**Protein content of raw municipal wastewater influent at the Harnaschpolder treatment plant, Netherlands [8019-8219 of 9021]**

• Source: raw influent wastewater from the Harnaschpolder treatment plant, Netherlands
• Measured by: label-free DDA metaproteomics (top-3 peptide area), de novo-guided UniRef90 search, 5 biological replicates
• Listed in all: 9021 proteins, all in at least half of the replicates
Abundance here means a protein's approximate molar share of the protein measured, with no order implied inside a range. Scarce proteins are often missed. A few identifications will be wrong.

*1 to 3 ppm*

| Id | Name | Matched species |
| --- | --- | --- |
| A0A0M4GY75 | Dihydrolipoyllysine-residue succinyltransferase component of 2-oxoglutarate dehydrogenase complex |  |
| A0A0S8KY27 | Chaperonin GroEL |  |
| A0A0U3NI25 | Large ribosomal subunit protein bL27 |  |
| A0A133SIG8 | Pyruvate synthase |  |
| A0A134C2B3 | Malate/L-lactate dehydrogenase |  |
| A0A1C5M3Y4 | IMP cyclohydrolase |  |
| A0A1H9BB36 | IMP cyclohydrolase-like protein |  |
| A0A1Q9K6S1 | Glycerol kinase |  |
| A0A239RJD8 | Triosephosphate isomerase |  |
| A0A2K2U0Z5 | Inosine monophosphate cyclohydrolase |  |
| A0A353PZQ4 | Glutamate synthase (NADPH) homotetrameric |  |
| A0A395YDY0 | Inosine monophosphate cyclohydrolase |  |
| A0A3C0VUG4 | Inosine monophosphate cyclohydrolase |  |
| A0A3D1M987 | Formate--tetrahydrofolate ligase |  |
| A0A3R6N0G4 | Flagellin |  |
| A0A413I0M6 | L-fucose isomerase |  |
| A0A416DP29 | Flagellin |  |
| A0A416JQY4 | Inosine monophosphate cyclohydrolase |  |
| A0A417TZ92 | Flagellin |  |
| A0A6N7SJW2 | HPr family phosphocarrier protein |  |
| A0A6N7SVH2 | Probable transaldolase |  |
| A0A7R7ECY5 | Ferritin/DPS protein domain-containing protein | Raoultella ornithinolytica |
| A0A7X8QZC3 | Chaperonin GroEL |  |
| A0A7X8R296 | DNA-directed RNA polymerase subunit beta' |  |
| A0A809PS41 | Chaperonin GroEL |  |
| A0A8E0V6A9 | Sugar ABC transporter substrate-binding protein |  |
| A0A927Z6T9 | Inosine monophosphate cyclohydrolase |  |
| A0A928IEP4 | Triosephosphate isomerase |  |
| A0A939XIQ4 | 30S ribosomal protein S1 |  |
| A0A940A628 | Class II fructose-1 6-bisphosphate aldolase |  |
| A0A954FJ40 | EF-hand domain-containing protein |  |
| A0A9E0GNP3 | Fumarate hydratase class I |  |
| A0AA97HXT2 | Acetyl-CoA hydrolase/transferase family protein |  |
| A0AAE4NHZ2 | Dps family protein |  |
| AAX29_01844 | Carboxynorspermidine synthase | Aliarcobacter thereius |
| accD5_2 | Acyl-CoA carboxylase subunit beta | Parabacteroides distasonis |
| adhE_2 | Aldehyde-alcohol dehydrogenase | Lachnospira eligens |
| AF76_07730 | Aldehyde dehydrogenase | Aliarcobacter butzleri |
| ahpC | Alkyl hydroperoxide reductase C | Acinetobacter wuhouensis |
| asd | Aspartate-semialdehyde dehydrogenase | Faecalibacterium duncaniae |
| atp1 | ATP synthase subunit alpha mitochondrial | Sophora flavescens |
| atpD | ATP synthase subunit beta | Subdoligranulum variabile |
| atpF | ATP synthase subunit b | Psychrobacter arcticus |
| BACDOR_01695 | Pyruvate flavodoxin/ferredoxin oxidoreductase pyrimidine binding domain-containing protein | Phocaeicola dorei |
| BAOM_2790 | acetyl-CoA C-acetyltransferase | Peribacillus asahii |
| BDP_2207 | Solute binding protein of ABC transporter system for sugars | Bifidobacterium dentium |
| bgla_2g27370 | Catalase | Burkholderia gladioli |
| bipA | Large ribosomal subunit assembly factor BipA | Cyclobacterium marinum |
| bipA | Large ribosomal subunit assembly factor BipA | Clostridium isatidis |
| BVU_0979 | 2-oxoglutarate synthase subunit korA | Phocaeicola vulgatus |
| C1C91_15670 | TIGR02647 family protein | Aeromonas caviae |
| C1SCF055_LOCUS20952 | phosphopyruvate hydratase | Cladocopium goreaui |
| C3RA47 | 2-oxoacid:acceptor oxidoreductase alpha subunit |  |
| cdhC | CO-methylating acetyl-CoA synthase | Fusicatenibacter saccharivorans |
| CIPAW_03G264400 | Cupin type-1 domain-containing protein | Carya illinoinensis |
| CKR_0975 | BMC domain-containing protein | Clostridium kluyveri |
| CLOHYLEM_06951 | IMP cyclohydrolase-like protein | [Clostridium] hylemonae |
| CSX02_07280 | Inosine monophosphate cyclohydrolase | Agathobacter ruminis |
| dnaK | Chaperone protein DnaK | Hylemonella gracilis |
| DWY69_12560 | IMP dehydrogenase | Eisenbergiella massiliensis |
| EAH82_17450 | histidine kinase | Variovorax guangxiensis |
| EAI93_05970 | Carbohydrate ABC transporter substrate-binding protein | [Ruminococcus] torques |
| EDD59_1488 | IMP cyclohydrolase | Muricomes intestini |
| ERS852395_01979 | IMP cyclohydrolase | Blautia obeum |
| ERS852502_00363 | IMP cyclohydrolase | [Ruminococcus] torques |
| EXN75_16290 | OmpH family outer membrane protein | Segatella hominis |
| F7KRH0 | Inosine monophosphate cyclohydrolase-like domain-containing protein |  |
| fklB_3 | Peptidyl-prolyl cis-trans isomerase | Bacteroides uniformis |
| FN976_23600 | Porin | Caenimonas sedimenti |
| ftnA | Ferritin | Phocaeicola plebeius |
| fusA | Elongation factor G | Comamonas denitrificans |
| FXF36_09905 | Sugar ABC transporter substrate-binding protein | Pseudobutyrivibrio xylanivorans |
| G1MVG8 | IF rod domain-containing protein | Meleagris gallopavo |
| G2HS60 | TRAP transporter solute receptor |  |
| gap | Glyceraldehyde-3-phosphate dehydrogenase | Jeotgalibaca ciconiae |
| gdhA | Glutamate dehydrogenase | Vescimonas coprocola |
| glgA_2 | Glycogen synthase | Faecalibacterium prausnitzii |
| glgB | 1 4-alpha-glucan branching enzyme | Streptococcus parasuis |
| gltD_2 | Glutamate synthase | Clostridium luticellarii |
| groEL | Chaperonin GroEL | Pseudomonas flexibilis |
| H6A13_06420 | IMP cyclohydrolase | Mordavella massiliensis |
| hcp | Hydroxylamine reductase | Siccibacter turicensis |
| HMPREF1534_03409 | 2-oxoacid:acceptor oxidoreductase alpha subunit | Phocaeicola massiliensis |
| HMPREF1536_05385 | GGGtGRT protein | Parabacteroides gordonii |
| HMPREF9140_01880 | 4Fe-4S ferredoxin-type domain-containing protein | Prevotella micans |
| HMPREF9282_01975 | Cold shock-like protein CspD | Veillonella seminalis |
| HMPREF9429_00231 | Cold-shock DNA-binding domain protein | Megasphaera micronuciformis |
| HMPREF9429_01527 | SLH domain-containing protein | Megasphaera micronuciformis |
| HMPREF9452_01707 | NIF system FeS cluster assembly NifU N-terminal domain-containing protein | Collinsella tanakaei |
| HMPREF9474_03646 | Glutamate dehydrogenase | Clostridium symbiosum |
| HNP48_003540 | Elongation factor Tu | Acidovorax soli |
| IW19_04445 | Cell envelope biogenesis protein OmpA | Flavobacterium reichenbachii |
| J1777_07665 | Amino acid ABC transporter substrate-binding protein | Comamonas denitrificans |
| JI739_17125 | Branched-chain amino acid ABC transporter substrate-binding protein | Ramlibacter aurantiacus |
| L5N6K2 | Large ribosomal subunit protein bL27 |  |
| LD38_06345 | Flagellin | Agathobacter rectalis |
| lnpD | UDP-glucose 4-epimerase | Bacteroides intestinalis |
| LOC106780192 | Beta-conglycinin alpha' chain | Vigna radiata |
| LPB137_11170 | CoA ester lyase | Poseidonibacter parvus |
| mdh_2 | Iron-containing alcohol dehydrogenase | Lysinibacillus capsici |
| MMF98_02475 | Chemotaxis protein CheA | Variovorax terrae |
| NAG76_07865 | Carbohydrate ABC transporter substrate-binding protein | Candidatus Pristimantibacillus lignocellulolyticus |
| nosZ | Sec-dependent nitrous-oxide reductase | Planobacterium oryzisoli |
| P256_01016 | Ribonucleoside-diphosphate reductase | Acinetobacter nectaris |
| pat3-k1 | Probable inactive patatin-3-Kuras 1 | Solanum tuberosum |
| pckA | Phosphoenolpyruvate carboxykinase (ATP) | Acetivibrio ethanolgignens |
| pckG | Phosphoenolpyruvate carboxykinase [GTP] | Acinetobacter baylyi |
| pckG | Phosphoenolpyruvate carboxykinase | Comamonas antarctica |
| PGB34_03330 | Hpt domain-containing protein | Xenophilus arseniciresistens |
| pgi | Glucose-6-phosphate isomerase | Phocaeicola vulgatus |
| PMF13cell1_02528 | Inosine monophosphate cyclohydrolase-like domain-containing protein | Blautia producta |
| pnp | Polyribonucleotide nucleotidyltransferase | Planobacterium oryzisoli |
| pnp | Polyribonucleotide nucleotidyltransferase | Acinetobacter nectaris |
| pnp | Polyribonucleotide nucleotidyltransferase | Isobaculum melis |
| Q52694 | Flagellin | Roseburia cecicola |
| R7PAC2 | ATP synthase subunit beta |  |
| rplL | Large ribosomal subunit protein bL12 | uncultured Nocardioidaceae |
| rplL | Large ribosomal subunit protein bL12 | Roseospira marina |
| rplL | Large ribosomal subunit protein bL12 | Rhodospira trueperi |
| rpoB | DNA-directed RNA polymerase subunit beta | Hydrogenophaga crassostreae |
| rpoC | DNA-directed RNA polymerase subunit beta' | Hoylesella oralis |
| rpoC | DNA-directed RNA polymerase subunit beta' | Polynucleobacter kasalickyi |
| rpsA | 30S ribosomal protein S1 | Lampropedia cohaerens |
| rpsC | Small ribosomal subunit protein uS3 | Noviherbaspirillum galbum |
| RTO_29260 | IMP cyclohydrolase-like protein | [Ruminococcus] torques |
| SAMN02745243_03531 | IMP cyclohydrolase-like protein | Hespellia stercorisuis |
| SAMN04489800_2070 | OmpA-OmpF porin OOP family | Pseudomonas deceptionensis |
| SAMN06295945_1512 | Isocitrate dehydrogenase | Polynucleobacter meluiroseus |
| sdhA | Succinate dehydrogenase or fumarate reductase flavoprotein subunit | Segatella buccae |
| sucA | oxoglutarate dehydrogenase (succinyl-transferring) | Acinetobacter johnsonii |
| tpiA | Triosephosphate isomerase | Coprococcus comes |
| tuf | Elongation factor Tu | Ruthenibacterium lactatiformans |
| tuf | Elongation factor Tu | Carnobacterium divergens |
| tuf | Elongation factor Tu | Oribacterium sinus |
| tuf | Elongation factor Tu | Halolactibacillus miurensis |
| typA | Large ribosomal subunit assembly factor BipA | Echinicola strongylocentroti |
| UniRef100_UPI00047877A9 | nucleoside-diphosphate kinase |  |
| UniRef100_UPI00047A2BFF | nucleoside-diphosphate kinase |  |
| UniRef100_UPI00057AF6C8 | TIGR02647 family protein |  |
| UniRef100_UPI00097F7428 | DNA-directed RNA polymerase subunit alpha |  |
| UniRef100_UPI00112F21D9 | methyl-accepting chemotaxis protein |  |
| UniRef100_UPI0011DCFD66 | L-arabinose isomerase |  |
| UniRef100_UPI0013D02531 | type I glyceraldehyde-3-phosphate dehydrogenase |  |
| UniRef100_UPI00189A8978 | 2-oxoacid:acceptor oxidoreductase subunit alpha |  |
| UniRef100_UPI001B24B629 | 2-oxoacid:acceptor oxidoreductase subunit alpha |  |
| UniRef100_UPI001C379046 | TonB-dependent receptor |  |
| UniRef100_UPI00263CCC16 | aldehyde dehydrogenase family protein |  |
| UniRef100_UPI00266CD672 | GGGtGRT protein |  |
| UniRef100_UPI0026E21F79 | elongation factor Tu |  |
| UniRef100_UPI002965D74A | TIGR02647 family protein |  |
| UniRef100_UPI0029D5D7E6 | TIGR02647 family protein |  |
| UniRef100_UPI002DB827B3 | TIGR02647 family protein |  |
| UniRef90_UPI00047D7299 | outer membrane protein transport protein |  |
| UniRef90_UPI0006670B95 | 50S ribosomal protein L15 |  |
| UniRef90_UPI0007C6E586 | catalase |  |
| UniRef90_UPI00083A133E | porin |  |
| UniRef90_UPI000932AF4B | phosphoenolpyruvate carboxykinase (ATP) |  |
| UniRef90_UPI000AACA128 | F0F1 ATP synthase subunit alpha |  |
| UniRef90_UPI000D000A19 | catalase |  |
| UniRef90_UPI0010308A1D | ABC transporter substrate-binding protein |  |
| UniRef90_UPI001105B143 | flagellin |  |
| UniRef90_UPI00136D28DE | catalase |  |
| UniRef90_UPI001420498F | catalase |  |
| UniRef90_UPI00156DB136 | phosphopyruvate hydratase |  |
| UniRef90_UPI0015B4D280 | ferritin |  |
| UniRef90_UPI00163EE49E | catalase |  |
| UniRef90_UPI00163F2328 | catalase |  |
| UniRef90_UPI00163F5E19 | catalase |  |
| UniRef90_UPI00163FE30D | catalase |  |
| UniRef90_UPI00164101A1 | catalase |  |
| UniRef90_UPI001641A377 | catalase |  |
| UniRef90_UPI001BE79028 | Hpt domain-containing protein |  |
| UniRef90_UPI001C3FA97B | myosin-7-like |  |
| UniRef90_UPI001D064CE2 | IMP cyclohydrolase |  |
| UniRef90_UPI001EDC417F | translation elongation factor Ts |  |
| UniRef90_UPI001EEDBB66 | methyl-accepting chemotaxis protein |  |
| UniRef90_UPI00210938FF | IMP cyclohydrolase |  |
| UniRef90_UPI00211AC58F | 30S ribosomal protein S4 |  |
| UniRef90_UPI00235CD317 | elongation factor Tu |  |
| UniRef90_UPI0023608C9A | glutamate--tRNA ligase |  |
| UniRef90_UPI0023E24A38 | cadherin-related family member 5 isoform X5 |  |
| UniRef90_UPI0024BB9893 | ferritin-like domain-containing protein |  |
| UniRef90_UPI00257832F2 | Hpt domain-containing protein |  |
| UniRef90_UPI00257AD7D2 | L-fucose isomerase |  |
| UniRef90_UPI00257E7ED7 | glutamate--tRNA ligase family protein |  |
| UniRef90_UPI002589570A | bifunctional aconitate hydratase 2/2-methylisocitrate dehydratase |  |
| UniRef90_UPI0025D9DC20 | pyruvate phosphate dikinase |  |
| UniRef90_UPI002601CD3D | iron-containing alcohol dehydrogenase |  |
| UniRef90_UPI002606861C | S-layer homology domain-containing protein |  |
| UniRef90_UPI00264E4669 | Hpt domain-containing protein |  |
| UniRef90_UPI00272F43E3 | porin |  |
| UniRef90_UPI002864775C | Hpt domain-containing protein |  |
| UniRef90_UPI00289F524E | TonB-dependent receptor |  |
| UniRef90_UPI0028AC8963 | fumarate hydratase |  |
| UniRef90_UPI002958D31C | pyruvate:ferredoxin (flavodoxin) oxidoreductase |  |
| UniRef90_UPI0029C693C7 | hypothetical protein |  |
| UniRef90_UPI002AABCFCE | DNA-directed RNA polymerase subunit beta |  |
| UniRef90_UPI002B49246D | elongation factor G |  |
| UniRef90_UPI002B82B882 | porin |  |
| UniRef90_UPI002FE0E8C8 | catalase |  |
| UniRef90_UPI002FE1DDCF | glucose-6-phosphate isomerase |  |